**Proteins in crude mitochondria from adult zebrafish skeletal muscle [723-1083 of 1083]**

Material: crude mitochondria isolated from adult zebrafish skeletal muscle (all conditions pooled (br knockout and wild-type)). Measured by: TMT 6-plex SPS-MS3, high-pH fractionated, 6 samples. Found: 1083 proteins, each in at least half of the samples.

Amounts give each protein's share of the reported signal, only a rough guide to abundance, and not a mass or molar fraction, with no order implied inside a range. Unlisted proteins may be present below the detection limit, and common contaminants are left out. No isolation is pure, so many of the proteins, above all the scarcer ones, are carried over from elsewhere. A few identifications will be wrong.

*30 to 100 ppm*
A0A0G2KQU1
A0A0R4IGQ8
A0A0R4ILV8
A0A2R8QLE8
A0A2R8RYX8
sn-1-specific diacylglycerol lipase ABHD11 (abhd11)
ablim2
Acyl-CoA dehydrogenase family member 11 (acad11)
Isobutyryl-CoA dehydrogenase, mitochondrial (acad8)
Short/branched chain specific acyl-CoA dehydrogenase, mitochondrial (acadsb)
Acetylcholinesterase (ache)
Acyl-CoA thioesterase 9 (acot9.1)
Actin related protein 1, centractin (actr1b)
AarF domain-containing kinase 5 (adck5)
Adducin 3 (gamma) a (add3a)
S-(hydroxymethyl)glutathione dehydrogenase (adh5)
Hydroxyacid-oxoacid transhydrogenase, mitochondrial (adhfe1)
Adenylosuccinate lyase (adsl)
Adenylosuccinate synthetase isozyme 2 (adss2)
1-acyl-sn-glycerol-3-phosphate acyltransferase gamma (agpat3)
Fetuin-A (ahsg1)
A kinase (PRKA) anchor protein 12b (akap12b)
Aflatoxin B1 aldehyde reductase member 3 (akr7a3)
Delta-1-pyrroline-5-carboxylate synthase (aldh18a1)
Aldehyde dehydrogenase (aldh3a2b)
Fructose-bisphosphate aldolase C-B (aldocb)
Alkaline phosphatase (alpl)
Ankyrin-1 (ank1a)
ank2b
Annexin (anxa3b)
Apolipoprotein A-Ia (apoa1a)
Apolipoprotein Bb, tandem duplicate 1 (apobb.1)
MICOS complex subunit (apooa)
MICOS complex subunit (apool)
ADP-ribosylation factor (arf5)
Actin-related protein 2/3 complex subunit (arpc1b)
Argininosuccinate lyase (asl)
Atlastin-3 (atl3)
Calcium-transporting ATPase (atp2b4)
H(+)-transporting two-sector ATPase (atp6v1ab)
V-type proton ATPase subunit E 1 (atp6v1e1b)
Endoplasmic reticulum transmembrane protein (bcap29)
Branched-chain-amino-acid aminotransferase (bcat2)
BolA-like protein 3 (bola3)
Probable cysteine--tRNA ligase, mitochondrial (cars2)
Caveolin (cav1)
Caveolin (cav2)
Zgc:92231 (cavin2b)
Coiled-coil domain-containing 127b (ccdc127b)
T-complex protein 1 subunit theta (cct8)
cdh13
Carboxylic ester hydrolase (ces2)
creatine kinase (ckba)
creatine kinase (ckbb)
Creatine kinase U-type, mitochondrial (ckmt1)
Chloride intracellular channel protein (clic5a)
ATP-dependent Clp protease proteolytic subunit (clpp)
COX assembly mitochondrial protein (cmc1)
Cytochrome c oxidase assembly factor 3 homolog, mitochondrial (coa3a)
Protein cordon-bleu (cobl)
col12a1b
Coatomer subunit beta (copb1)
COP9 signalosome complex subunit 2 (cops2)
Cytochrome c oxidase subunit 4 (cox4i2)
Crystallin, zeta (quinone reductase) (cryz)
Cystatin-B (cst14a.1)
Catenin beta-1 (ctnnb1)
Catenin (cadherin-associated protein), delta 1 (ctnnd1)
Cathepsin La (ctsla)
Si:ch211-113j14.1 (cyp27a2)
Cytochrome P450 2K19 (cyp2k19)
Dynactin subunit 2 (dctn2)
Dehydrogenase/reductase SDR family member 7C-A (dhrs7ca)
Dehydrogenase/reductase SDR family member 9 (dhrs9)
DnaJ homolog subfamily A member 3, mitochondrial (dnaja3a)
DnaJ homolog subfamily B member 11 (dnajb11)
Dystrobrevin (dtnba)
Delta(3,5)-Delta(2,4)-dienoyl-CoA isomerase, mitochondrial (ech1)
Elongation factor 1-beta (eef1b2)
Eukaryotic translation elongation factor 1 epsilon-1 (eef1e1)
EF-hand domain family, member D2 (efhd2)
EH domain-containing protein 1 (ehd1a)
EH domain-containing protein 2b (ehd2b)
Eukaryotic translation initiation factor 4 gamma 1a (eif4g1a)
Cox4 neighbor (emc8)
Echinoderm microtubule-associated protein-like 2 (eml2)
Glycerophosphocholine cholinephosphodiesterase ENPP6 (enpp6)
Bifunctional glutamate/proline--tRNA ligase (eprs1)
erap1b
Fatty acid-binding protein 10-A, liver basic (fabp10a)
rRNA 2'-O-methyltransferase fibrillarin (fbl)
Fermitin family homolog 2 (fermt2)
Four and a half LIM domains protein 1 (fhl1a)
FERM domain-containing protein 5 (frmd5a)
ftcd
GTPase activating protein (SH3 domain) binding protein 1 (g3bp1)
Neutral alpha-glucosidase AB (ganabb)
Glutaryl-CoA dehydrogenase, mitochondrial (gcdha)
Glutaryl-CoA dehydrogenase, mitochondrial (gcdhb)
Glutathione hydrolase (ggt5b)
Growth hormone-inducible transmembrane protein (ghitm)
Guanine nucleotide-binding protein subunit alpha (gna11b)
Small ribosomal subunit protein RACK1 (gnb2l1)
Glucose-6-phosphate isomerase (gpia)
Glutathione peroxidase (gpx4b)
glutathione transferase (gstt1a)
H1.0 linker histone (h1-0)
GDH/6PGL endoplasmic bifunctional protein (h6pd)
2-hydroxyacyl-CoA lyase 1 (hacl1)
ferroxidase (hephl1a)
Beta-hexosaminidase (hexa)
3-hydroxyisobutyrate dehydrogenase (hibadha)
Histidine triad nucleotide-binding protein 1 (hint1)
Hexokinase (hk2)
High mobility group box 1b (hmgb1b)
High mobility group protein B3b (hmgb3b)
hydroxymethylglutaryl-CoA lyase (hmgcl)
4-hydroxyphenylpyruvate dioxygenase (hpd)
Protein HTATIP2 (htatip2)
Hyaluronidase (hyal2b)
Isocitrate dehydrogenase (idh1)
IQGAP1 protein (iqgap1)
Integrin alpha 5 (itga5)
Kynurenine 3-monooxygenase (kmo)
small monomeric GTPase (kras)
L-2-hydroxyglutarate dehydrogenase, mitochondrial (l2hgdh)
Mitochondrial proton/calcium exchanger protein (letm1)
LETM1 domain-containing 1 (letmd1)
Galectin (lgals9l1)
Lamin (lmna)
Lamin-B1 (lmnb1)
Arginase (LOC100148378)
Lon protease homolog, mitochondrial (lonp1)
Si:ch73-132f6.5 (lratb.1)
Low-density lipoprotein receptor-related protein 2 (lrp2a)
S-adenosylmethionine synthase (mat1a)
Methionine aminopeptidase (metap2b)
Major histocompatibility complex class I UBA precursor (mhc1uba)
Uncharacterized protein LOC103911540 precursor (mhc2dhb)
Calcium uptake protein 2, mitochondrial (micu2)
Large ribosomal subunit protein mL42 (mrpl42)
Large ribosomal subunit protein bL9m (mrpl9)
28S ribosomal protein S22, mitochondrial (mrps22)
Small ribosomal subunit protein uS5m (mrps5)
ATP synthase F(0) complex subunit a (mt-atp6)
NADH-ubiquinone oxidoreductase chain 4 (mt-nd4)
Lyric-like (mtdha)
Major vault protein (mvp)
Interferon-induced GTP-binding protein MxC (mxc)
Myosin-binding protein H (mybpha)
Myosin heavy chain, fast skeletal muscle (myhz1.3)
myhz2
Unconventional myosin-Ic (myo1c)
NAD kinase 2, mitochondrial (nadk2)
Nap1l4a protein (nap1l4a)
Zgc:112161 (napba)
Neutral cholesterol ester hydrolase 1 (nceh1a)
Nucleolin (ncl)
BOS complex subunit ncln (ncln)
NADH dehydrogenase [ubiquinone] 1 alpha subcomplex subunit 7 (ndufa7)
NADH dehydrogenase [ubiquinone] 1 alpha subcomplex assembly factor 4 (ndufaf4)
Neurofilament light polypeptide (neflb)
Neurofilament medium chain b (nefmb)
Cysteine desulfurase (nfs1)
Niban apoptosis regulator 1b (niban1b)
NLR family member X1 (nlrx1)
Vesicle-fusing ATPase (nsfb)
Nuclear pore membrane glycoprotein 210 (nup210)
Mitochondrial inner membrane protein OXA1L (oxa1l)
Mitochondrial import inner membrane translocase subunit tim16 (pam16)
Parkinson disease protein 7 homolog (park7)
Dihydrolipoamide acetyltransferase component of pyruvate dehydrogenase complex (pdhx)
Profilin (pfn2l)
Prohibitin (phb2b)
Phytanoyl-CoA dioxygenase, peroxisomal (phyh)
Peptidyl-prolyl cis-trans isomerase (pin1)
Presequence protease, mitochondrial (pitrm1)
Pyruvate kinase (pkma)
Mitochondrial-processing peptidase subunit beta (pmpcb)
polyribonucleotide nucleotidyltransferase (pnpt1)
Peptidyl-prolyl cis-trans isomerase (ppiab)
Palmitoyl-protein thioesterase 1 (ppt1)
Peroxiredoxin-1 (prdx1)
Prolactin regulatory element-binding (preb)
Serine protease 16 (prss59)
26S proteasome regulatory subunit 4 (psmc1a)
26S proteasome non-ATPase regulatory subunit 13 (psmd13)
26S proteasome non-ATPase regulatory subunit 2 (psmd2)
26S proteasome non-ATPase regulatory subunit 7 (psmd7)
Small ribosomal subunit protein mS39 (ptcd3)
small monomeric GTPase (rac1a)
Retinoblastoma-binding protein 9 (rbbp9)
Mitochondrial Rho GTPase 1-A (rhot1a)
Mitochondrial Rho GTPase 2 (rhot2)
Large ribosomal subunit protein uL11 (rpl12)
Large ribosomal subunit protein uL23 (rpl23a)
Large ribosomal subunit protein eL24 (rpl24)
Ribosomal protein L26 (rpl26)
Large ribosomal subunit protein uL3 (rpl3)
Ribosomal protein L4 (rpl4)
Large ribosomal subunit protein eL6 (rpl6)
rplp2
RAS-related (rras)
Reticulon (rtn1a)
small monomeric GTPase (sar1b)
Secretory carrier-associated membrane protein (scamp4)
Sec1 family domain-containing protein 1 (scfd1)
Macrophage-capping protein (scinla)
Sodium channel protein type 4 subunit alpha B (scn4ab)
Epimerase family protein SDR39U1 (sdr39u1)
Vesicle-trafficking protein SEC22b-B (sec22bb)
Septin-8-A (sept8a)
Septin (septin7b)
Thyroxine-binding globulin (serpina7)
Serpin H1 (serpinh1a)
Enolase-phosphatase E1 (si:ch211-137a8.4)
si:ch211-195m20.1
si:ch211-270n8.1
Elongation factor 1-alpha (si:dkey-37o8.1)
si:dkey-79f11.8
Leucine-rich alpha-2-glycoprotein precursor (si:dkey-90m5.4)
si:dkeyp-68b7.10
Tricarboxylate transport protein B, mitochondrial (slc25a1b)
Mitochondrial glutamate carrier 1 (slc25a22a)
Mitochondrial adenyl nucleotide antiporter SLC25A23 isoform X4 (slc25a23a)
Mitochondrial glutathione transporter SLC25A40 (slc25a40)
Proton-coupled zinc antiporter SLC30A9, mitochondrial (slc30a9)
Large neutral amino acids transporter small subunit 2 (slc7a8a)
Staphylococcal nuclease domain-containing protein 1 (snd1)
Stomatin-like protein 2, mitochondrial (stoml2)
Syntaxin-12 (stx12)
Syntaxin-1B (stx1b)
Syntaxin-binding protein 1 (stxbp1a)
Activated RNA polymerase II transcriptional coactivator p15 (sub1b)
Sulfotransferase (sult2st1)
SURF1-like protein (surf1)
T-complex protein 1 subunit alpha (tcp1)
Transmembrane protein 11, mitochondrial (tmem11)
Transmembrane protein 14C (tmem14c)
Mitochondrial import receptor subunit TOM40 homolog (tomm40)
Tripeptidyl-peptidase 2 (tpp2)
Heat shock protein 75 kDa, mitochondrial (trap1)
Translin (tsn)
tubb2b
Thioredoxin (txn)
Ubiquitin carboxyl-terminal hydrolase (usp5)
vapa
VAMP (vesicle-associated membrane protein)-associated protein B and C (vapb)
Vacuolar protein sorting-associated protein 35 (vps35)
vtg4
WD repeat domain 1 (wdr1)
X1WBX1
Ras-related protein rab7-like (zgc:100918)
Zgc:153867 (zgc:153867)
Uncharacterized protein LOC790938 (zgc:158423)
Histone H1 (zgc:163061)
4-hydroxy-2-oxoglutarate aldolase, mitochondrial (zgc:77082)
Uncharacterized protein LOC445104 (zgc:91999)
zmp:0000001082

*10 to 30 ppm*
A0A0R4ISJ9
A0A2R8RS96
ATP-binding cassette transporter sub-family G member 2a (abcg2a)
Acyl-coenzyme A oxidase (acox1)
Alpha-adducin (add1)
Adenosine kinase (adka)
1-acyl-sn-glycerol-3-phosphate acyltransferase epsilon (agpat5)
Aminoacyl tRNA synthase complex-interacting multifunctional protein 1a (aimp1a)
Aldo-keto reductase family 1 member A1-B (akr1a1b)
10-formyltetrahydrofolate dehydrogenase (aldh1l1)
Apolipoprotein C-I (apoc1)
V-type proton ATPase subunit d 1 (atp6v0d1)
Vacuolar proton pump subunit B (atp6v1b2)
Complement C3b.1 precursor (c3b.1)
Complement C5 (c5)
Calreticulin (calr)
Chaperonin-containing TCP1, subunit 6A (zeta 1) (cct6a)
cirbpb
Caseinolytic mitochondrial matrix peptidase chaperone subunit Xa (clpxa)
Cytochrome c oxidase subunit (cox6b1)
Carboxypeptidase A1 (cpa5)
carnitine O-palmitoyltransferase (cpt1aa)
cyp2aa6
Uncharacterized protein LOC641477 isoform 2 (cyp46a1.5)
decr1
Discs large homolog 1-like protein (dlg1l/dlg2)
DnaJ homolog subfamily A member 3, mitochondrial (dnaja3b)
Dynein light intermediate chain (dync1li1)
Fibroblast activation protein, alpha (fap)
Four and a half LIM domains 2a (fhl2a)
Glycine cleavage system H protein (gcshb)
Core histone macro-H2A (h2afy)
Hydroxyacylglutathione hydrolase, mitochondrial (hagh)
Histocompatibility (minor) 13 (hm13)
Scaffold protein ILK (ilk)
KN motif and ankyrin repeat domain-containing protein 2 (kank2)
Importin subunit beta-1 (kpnb1)
Laminin alpha 4 (lama4)
L-lactate dehydrogenase B-B chain (ldhbb)
Leucine zipper-EF-hand-containing transmembrane protein 2 (letm2)
lman1
Leucine-rich repeat-containing 8 VRAC subunit C (lrrc8c)
Myelin-associated glycoprotein (mag)
Alpha-mannosidase (man2b1)
Myristoylated alanine-rich C-kinase substrate (marcksb)
Novel protein similar to MHC class II alpha chain (mhc2dga)
Small ribosomal subunit protein mS31 (mrps31)
Nipsnap homolog 3A (C. elegans) (nipsnap3a)
Optic atrophy 3 protein homolog (opa3)
non-specific serine/threonine protein kinase (oxsr1a)
Novel protein similar to human proliferation-associated 2G4 protein (PA2G4) (pa2g4a)
Proliferation-associated 2G4, b (pa2g4b)
Protein-serine/threonine kinase (pdk4)
Na(+)/H(+) exchange regulatory cofactor NHE-RF3 (pdzk1)
Plexin b2a (plxnb2a.1)
Proteasome subunit beta type-1 (psmb1)
26S proteasome regulatory subunit 7 (psmc2)
26S proteasome non-ATPase regulatory subunit 3 (psmd3)
26S proteasome non-ATPase regulatory subunit 8 (psmd8)
Transcriptional regulator protein Pur-beta (purb)
2-iminobutanoate/2-iminopropanoate deaminase (rida)
Small ribosomal subunit protein eS4 (rps4x)
Rapunzel 5 (rpz5)
Ribosome-binding protein 1b (rrbp1b)
Serine--tRNA ligase, mitochondrial (sars2)
sept6
Serine hydrolase-like protein (serhl)
Cardiomyopathy-associated protein 5 (si:ch1073-398f15.1)
14 kDa phosphohistidine phosphatase (si:dkey-51e6.1)
si:dkey-8k3.2
Amino acid transporter (slc1a5)
Mitochondrial coenzyme A transporter SLC25A42 (slc25a42)
Sodium/calcium exchanger 3 isoform X3 (slc8a3)
sptbn1
Sorcin (sri)
stxbp6l
Activated RNA polymerase II transcriptional coactivator p15 (sub1a)
Threonine aldolase 1 (tha1)
Troponin C, slow skeletal and cardiac muscles (tnnc1b)
Mitochondrial import receptor subunit TOM22 homolog (tomm22)
Tubulin alpha chain (tuba7l)
UDP-glucuronosyltransferase (ugt1b1)
Protein unc-45 homolog B (unc45b)
Cytochrome b-c1 complex subunit Rieske, mitochondrial (uqcrfs1)
X-prolyl aminopeptidase (Aminopeptidase P) 3, putative (xpnpep3)
14-3-3 protein beta/alpha-B (ywhabb)
Tyrosine 3-monooxygenase/tryptophan 5-monooxygenase activation protein, beta polypeptide like (ywhabl)
Uncharacterized protein LOC550490 (zgc:86794)

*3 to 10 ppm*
Coronin-1C-A (coro1ca)
dhrs2
E7FBK2
Peroxisomal bifunctional enzyme (ehhadh)
Fetuin B (fetub)
Guanine nucleotide-binding protein (G protein), beta polypeptide 4b (gnb4b)
huwe1
2-hydroxyacyl-CoA lyase 2 (ilvbl)
Kynurenine--oxoglutarate transaminase 3 (kyat3)
Microsomal glutathione S-transferase 1 (mgst1.2)
Proteasome subunit alpha type (psma1)
Uncharacterized protein LOC767682 (sb:cb283)
Surfeit locus protein 4 (surf4l)

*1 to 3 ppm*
14-3-3 protein gamma-1 (ywhag1)